## Arabidopsis thaliana At4g21770, RNA pseudouridine synthase 6, chloroplastic [Q9SVS0]

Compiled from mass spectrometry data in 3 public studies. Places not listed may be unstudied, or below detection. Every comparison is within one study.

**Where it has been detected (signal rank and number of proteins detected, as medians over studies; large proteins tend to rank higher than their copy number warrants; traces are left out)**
• seedling	#4600 of 6800 (1 study)

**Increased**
• ctu2 mutant vs wild type [shoots of 15-day-old Arabidopsis thaliana seedlings]: 1.5-fold (n=6)

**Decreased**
• carbon starvation vs control with carbon, in atg7 knockout [Arabidopsis thaliana plants]: quantified only in atg7 control (n=4)